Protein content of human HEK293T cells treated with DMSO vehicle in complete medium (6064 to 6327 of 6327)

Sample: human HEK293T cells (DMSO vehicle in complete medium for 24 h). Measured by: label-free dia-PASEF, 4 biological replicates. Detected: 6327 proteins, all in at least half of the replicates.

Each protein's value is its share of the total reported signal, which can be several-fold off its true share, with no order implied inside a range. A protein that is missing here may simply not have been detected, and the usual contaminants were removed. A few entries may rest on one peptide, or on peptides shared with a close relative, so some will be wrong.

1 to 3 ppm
A disintegrin and metalloproteinase with thrombospondin motifs 1 (ADAMTS1); ADP-dependent glucokinase (ADPGK); Arf-GAP domain and FG repeat-containing protein 2 (AGFG2); Protein argonaute-2 (AGO2); RAC-gamma serine/threonine-protein kinase (AKT3); Delta-aminolevulinic acid dehydratase (ALAD); Aldehyde dehydrogenase family 16 member A1 (ALDH16A1); tRNA endonuclease ANKZF1 (ANKZF1); AP-1 complex subunit sigma-1A (AP1S1); RNA helicase aquarius (AQR).
Cysteine protease ATG4A (ATG4A); V-type proton ATPase subunit G 2 (ATP6V1G2); Copper-transporting ATPase 2 (ATP7B); Branched-chain-amino-acid aminotransferase, mitochondrial (BCAT2); Uncharacterized protein C3orf38 (C3orf38); Uncharacterized protein C8orf34 (C8orf34); Coiled-coil domain-containing protein 120 (CCDC120); Threonylcarbamoyladenosine tRNA methylthiotransferase (CDKAL1); Cadherin EGF LAG seven-pass G-type receptor 2 (CELSR2); Centrosomal protein of 63 kDa (CEP63).
Chromodomain-helicase-DNA-binding protein 3 (CHD3); Inhibitor of nuclear factor kappa-B kinase subunit alpha (CHUK); CKLF-like MARVEL transmembrane domain-containing protein 3 (CMTM3); Conserved oligomeric Golgi complex subunit 5 (COG5); Conserved oligomeric Golgi complex subunit 6 (COG6); Dihydropyrimidinase-related protein 1 (CRMP1); Cryptochrome-1 (CRY1); Cryptochrome-2 (CRY2); Alpha-catulin (CTNNAL1); Deoxyribose-phosphate aldolase (DERA).
Dehydrogenase/reductase SDR family member 4 (DHRS4); Delta-like protein 1 (DLL1); Dipeptidyl peptidase 9 (DPP9); Sister chromatid cohesion protein DCC1 (DSCC1); tRNA-uridine aminocarboxypropyltransferase 1 (DTWD1); ER membrane protein complex subunit 3 (EMC3); Endoplasmic reticulum membrane protein complex subunit 7 (EMC7); EMILIN-3 (EMILIN3); ERO1-like protein beta (ERO1B); Oxaloacetate tautomerase FAHD1, mitochondrial (FAHD1).
FAD synthase (FLAD1); GDP-fucose protein O-fucosyltransferase 4 (FUT11); FXYD domain-containing ion transport regulator 6 (FXYD6); Granule associated Rac and RHOG effector protein 1 (GARRE1); Glycosyltransferase 8 domain-containing protein 1 (GLT8D1); G patch domain and ankyrin repeat-containing protein 1 (GPANK1); Grainyhead-like protein 1 homolog (GRHL1); HAUS augmin-like complex subunit 5 (HAUS5); Transcription factor HES-1 (HES1); Hematopoietically-expressed homeobox protein HHEX (HHEX).
DNA-binding protein inhibitor ID-1 (ID1); Interferon-induced protein with tetratricopeptide repeats 5 (IFIT5); 2-hydroxyacyl-CoA lyase 2 (ILVBL); Integrator complex subunit 14 (INTS14); Integrin alpha-8 (ITGA8); Katanin p60 ATPase-containing subunit A1 (KATNA1); Lysine-specific demethylase 4B (KDM4B); Protein hinderin (KIAA1328); Kinesin-like protein KIF21A (KIF21A); Krueppel-like factor 10 (KLF10).
Kinetochore-associated protein 1 (KNTC1); Laminin subunit gamma-2 (LAMC2); Lysosomal cobalamin transport escort protein LMBD1 (LMBRD1); Uncharacterized protein (LOC122526780); Mitogen-activated protein kinase kinase kinase kinase 3 (MAP4K3); E3 ubiquitin-protein ligase Mdm2 (MDM2); Mediator of RNA polymerase II transcription subunit 18 (MED18); Mediator of RNA polymerase II transcription subunit 23 (MED23); Mediator of RNA polymerase II transcription subunit 6 (MED6); Protein MEMO1 (MEMO1).
Myeloid leukemia factor 1 (MLF1); Large ribosomal subunit protein uL13m (MRPL13); Methionine synthase reductase (MTRR); Matrix remodeling-associated protein 8 (MXRA8); NEDD4 family-interacting protein 1 (NDFIP1); Serine/threonine-protein kinase Nek7 (NEK7); NF-kappa-B inhibitor alpha (NFKBIA); NELL2-interacting cell ontogeny regulator 1 (NICOL1); NK1 transcription factor-related protein 2 (NKX1-2); Nicotinamide/nicotinic acid mononucleotide adenylyltransferase 1 (NMNAT1).
Endonuclease III-like protein 1 (NTHL1); 2-oxoglutarate dehydrogenase complex component E1 (OGDH); E3 SUMO-protein ligase PIAS4 (PIAS4); Puratrophin-1 (PLEKHG4); Plexin-A1 (PLXNA1); Phorbol-12-myristate-13-acetate-induced protein 1 (PMAIP1); DNA polymerase theta (POLQ); Serum paraoxonase/arylesterase 2 (PON2); Lysosomal thioesterase PPT2 (PPT2); Glycogen phosphorylase, muscle form (PYGM).
Ras-related protein Ral-B (RALB); Ras-related protein Rap-2b (RAP2B); RalBP1-associated Eps domain-containing protein 2 (REPS2); Man(5)GlcNAc(2)-PP-dolichol translocation protein RFT1 (RFT1); Ribosomal protein S6 kinase beta-2 (RPS6KB2); Rhotekin (RTKN); RUN and FYVE domain-containing protein 2 (RUFY2); Phosphatidylinositol-3-phosphatase SAC1 (SACM1L); Neuronal-specific septin-3 (SEPTIN3); SH2 domain-containing protein 4A (SH2D4A).
Shiftless antiviral inhibitor of ribosomal frameshifting protein (SHFL); NAD-dependent protein deacetylase sirtuin-2 (SIRT2); Mitochondrial outer membrane protein SLC25A46 (SLC25A46); Sodium- and chloride-dependent creatine transporter 1 (SLC6A8); snRNA-activating protein complex subunit 4 (SNAPC4); Transcription factor SOX-8 (SOX8); Squalene monooxygenase (SQLE); Afadin- and alpha-actinin-binding protein (SSX2IP); Serine/threonine-protein kinase 25 (STK25); Syntaxin-17 (STX17).
SUN domain-containing protein 2 (SUN2); Sushi domain-containing protein 5 (SUSD5); Tudor and KH domain-containing protein (TDRKH); Protein kish-A (TMEM167A); Tripartite motif-containing protein 5 (TRIM5); tRNA methyltransferase 10 homolog A (TRMT10A); TELO2-interacting protein 1 homolog (TTI1); Tubulin alpha 3f pseudogene (TUBA3FP); UBX domain-containing protein 2A (UBXN2A); E3 UFM1-protein ligase 1 (UFL1).
Ubiquitin carboxyl-terminal hydrolase 17-like protein 5 (USP17L5/USP17L15/USP17L13/…); U3 small nucleolar RNA-associated protein 6 homolog (UTP6); Protein UXT (UXT); Vacuolar protein sorting-associated protein 16 homolog (VPS16); WD repeat-containing protein 13 (WDR13); Tyrosine--tRNA ligase, mitochondrial (YARS2); Probable splicing factor YJU2B (YJU2B); AN1-type zinc finger protein 2A (ZFAND2A); Protrudin (ZFYVE27); Zinc finger protein 784 (ZNF784).
E3 ubiquitin-protein ligase ZNRF1 (ZNRF1); E3 ubiquitin-protein ligase ZNRF3 (ZNRF3); Zinc finger and SCAN domain-containing protein 20 (ZSCAN20); Zinc finger X-linked protein ZXDA (ZXDA/ZXDB).

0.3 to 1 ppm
Multidrug resistance-associated protein 1 (ABCC1); Actin maturation protease (ACTMAP); A-kinase-interacting protein 1 (AKIP1); Anaphase-promoting complex subunit 11 (ANAPC11); Serine/threonine-protein phosphatase 6 regulatory ankyrin repeat subunit C (ANKRD52); Anthrax toxin receptor 1 (ANTXR1); AP-1 complex subunit gamma-like 2 (AP1G2); Serine/threonine-protein kinase A-Raf (ARAF); Ankyrin repeat and SOCS box protein 6 (ASB6); Bcl-2 homologous antagonist/killer (BAK1).
BEN domain-containing protein 4 (BEND4); BEN domain-containing protein 7 (BEND7); Bone morphogenetic protein receptor type-2 (BMPR2); Uncharacterized protein C1orf21 (C1orf21); Calpain-7 (CAPN7); Hsp90 co-chaperone Cdc37-like 1 (CDC37L1); Centromere protein O (CENPO); Centrosomal protein of 95 kDa (CEP95); Casein kinase I isoform gamma-3 (CSNK1G3); Dapper homolog 1 (DACT1).
DDB1- and CUL4-associated factor 15 (DCAF15); Protein artemis (DCLRE1C); DCN1-like protein 4 (DCUN1D4); Sphingolipid delta(4)-desaturase DES1 (DEGS1); DENN domain-containing protein 1B (DENND1B); Protein downstream neighbor of Son (DONSON); EH domain-containing protein 3 (EHD3); Endonuclease G, mitochondrial (ENDOG); Ethanolamine kinase 1 (ETNK1); Exophilin-5 (EXPH5).
Protein FAM91A1 (FAM91A1); F-box only protein 11 (FBXO11); Folliculin-interacting protein 1 (FNIP1); GRB2-associated-binding protein 2 (GAB2); Glycerol-3-phosphate dehydrogenase, mitochondrial (GPD2); GPN-loop GTPase 3 (GPN3); GTP-binding protein 10 (GTPBP10); HSPB1-associated protein 1 (HSPBAP1); Protein HTATIP2 (HTATIP2); Immediate early response gene 5 protein (IER5).
Inositol polyphosphate 1-phosphatase (INPP1); Integrator complex subunit 10 (INTS10); Integrator complex subunit 5 (INTS5); Lysine-specific demethylase 5B (KDM5B); E3 SUMO-protein ligase KIAA1586 (KIAA1586); Kelch-like protein 9 (KLHL9); GTPase KRas (KRAS); KRAB domain-containing protein 5 (KRBOX5); Neural cell adhesion molecule L1 (L1CAM); Lethal(3)malignant brain tumor-like protein 2 (L3MBTL2).
Lysophosphatidylcholine acyltransferase 1 (LPCAT1); Leucine-rich repeat and calponin homology domain-containing protein 4 (LRCH4); Leucine-rich repeat-containing protein 57 (LRRC57); MANSC domain-containing protein 1 (MANSC1); Mitogen-activated protein kinase 6 (MAPK6); C-Jun-amino-terminal kinase-interacting protein 1 (MAPK8IP1); Migration and invasion-inhibitory protein (MIIP); Multiple PDZ domain protein (MPDZ); Large ribosomal subunit protein mL37 (MRPL37); Small ribosomal subunit protein bS21m (MRPS21).
Homeobox protein MSX-1 (MSX1); Protein MTSS 1 (MTSS1); NEDD4-binding protein 2 (N4BP2); Nuclear prelamin A recognition factor (NARF); NADH dehydrogenase [ubiquinone] 1 beta subcomplex subunit 4 (NDUFB4); Nuclear receptor-interacting protein 1 (NRIP1); NAD-capped RNA hydrolase NUDT12 (NUDT12); Nuclear pore membrane glycoprotein 210 (NUP210); Protein BCAP (ODF2L); OTU domain-containing protein 1 (OTUD1).
Endoplasmic reticulum protein SC65 (P3H4); Paladin (PALD1); Protein piccolo (PCLO); Prenylcysteine oxidase 1-like (PCYOX1L); 6-phosphofructo-2-kinase/fructose-2,6-bisphosphatase 2 (PFKFB2); GPI-anchor transamidase (PIGK); Phosphoinositide 3-kinase regulatory subunit 4 (PIK3R4); DNA-directed RNA polymerase III subunit RPC2 (POLR3B); Serine/threonine-protein phosphatase 2A 56 kDa regulatory subunit epsilon isoform (PPP2R5E); cAMP-dependent protein kinase catalytic subunit beta (PRKACB).
cAMP-dependent protein kinase type I-beta regulatory subunit (PRKAR1B); Serine/threonine-protein kinase D3 (PRKD3); cGMP-dependent protein kinase 1 (PRKG1); Ras-related protein Rap-2a (RAP2A); Reversion-inducing cysteine-rich protein with Kazal motifs (RECK); Mitochondrial Rho GTPase 1 (RHOT1); Sex comb on midleg-like protein 1 (SCML1); Sentrin-specific protease 5 (SENP5); Swi5-dependent recombination DNA repair protein 1 homolog (SFR1); N-sulphoglucosamine sulphohydrolase (SGSH).
snRNA-activating protein complex subunit 1 (SNAPC1); snRNA-activating protein complex subunit 3 (SNAPC3); Snurportin-1 (SNUPN); Sorting nexin-24 (SNX24); TATA box-binding protein-associated factor RNA polymerase I subunit D (TAF1D); TBC1 domain family member 30 (TBC1D30); Thyrotroph embryonic factor (TEF); Mitochondrial import inner membrane translocase subunit Tim22 (TIMM22); Putative divalent cation/proton antiporter TMEM165 (TMEM165); Protein O-mannosyl-transferase TMTC3 (TMTC3).
Torsin-1B (TOR1B); Tumor necrosis factor receptor type 1-associated DEATH domain protein (TRADD); Trafficking protein particle complex subunit 11 (TRAPPC11); E3 ubiquitin-protein ligase TRIM4 (TRIM4); Tetraspanin-9 (TSPAN9); 18S rRNA aminocarboxypropyltransferase (TSR3); E3 ubiquitin-protein ligase UBR1 (UBR1); E3 ubiquitin-protein ligase UBR3 (UBR3); Protein VCF1 (VCF1); Vam6/Vps39-like protein (VPS39).
Vacuolar protein sorting-associated protein 53 homolog (VPS53); WD repeat-containing protein 47 (WDR47); tRNA (34-2'-O)-methyltransferase regulator WDR6 (WDR6); Exportin-6 (XPO6); E3 SUMO-protein ligase ZBED1 (ZBED1); Protein zer-1 homolog (ZER1); Zinc finger protein 41 homolog (ZFP41); Zinc finger protein 343 (ZNF343); Zinc finger protein 513 (ZNF513); Zinc finger protein 628 (ZNF628).
Zinc finger protein 653 (ZNF653); Zinc finger protein 738 (ZNF738); U2 small nuclear ribonucleoprotein auxiliary factor 35 kDa subunit-related protein 1 (ZRSR2P1/ZRSR2); Zinc finger-containing ubiquitin peptidase 1 (ZUP1).

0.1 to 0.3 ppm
Coiled-coil domain-containing protein 89 (CCDC89); H2.0-like homeobox protein (HLX); PHD finger protein 20 (PHF20); Ras-related protein Rab-32 (RAB32); Protein sidekick-2 (SDK2); Trafficking protein particle complex subunit 5 (TRAPPC5).